# Vdup1 (FI21816p1) in Drosophila melanogaster

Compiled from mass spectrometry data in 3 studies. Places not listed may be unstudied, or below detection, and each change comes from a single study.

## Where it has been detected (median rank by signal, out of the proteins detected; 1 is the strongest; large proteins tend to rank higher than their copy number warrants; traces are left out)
- prepupa | #3200 of 6900 (1 study)
- larva | #2800 of 5000 (1 study)
- head | #3500 of 5800 (2 studies, 3400 to 3600)